# Negative-mode metabolite changes in human packed red blood cells in the first week of cold storage

Leukocyte-depleted packed red blood cells from healthy adult donors were stored at 1–6 °C in ACD-A/AS-3 and sampled after 1 and 7 days. The same donors' units are compared at both times. The first week of storage is when some energy-related metabolites change fastest.

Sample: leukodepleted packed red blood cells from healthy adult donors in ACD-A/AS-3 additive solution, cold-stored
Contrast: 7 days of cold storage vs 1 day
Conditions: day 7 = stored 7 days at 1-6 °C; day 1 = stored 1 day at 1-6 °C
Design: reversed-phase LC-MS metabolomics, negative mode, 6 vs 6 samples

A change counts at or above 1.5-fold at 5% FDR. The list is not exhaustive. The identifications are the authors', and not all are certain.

Of 69 compounds tested, 5 were higher and 2 lower in “day 7” than in “day 1”.

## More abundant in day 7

| name | factor |
| --- | --- |
| Cysteine | 4.3-fold |
| cIMP | 2.9-fold |
| N-Acetylneuraminic acid | 1.7-fold |
| Lactic acid | 1.7-fold |
| 3-Methyleneoxindole | 1.6-fold |

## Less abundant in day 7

| name | factor |
| --- | --- |
| 1,3-Bisphosphoglyceric acid | 2.9-fold |
| Phosphoenolpyruvic acid | 1.7-fold |

Within a week the bisphosphoglycerate feature, probably mainly 2,3-bisphosphoglycerate, falls nearly three-fold and phosphoenolpyruvate declines, while lactate rises. Free cysteine increases about four-fold already at this stage.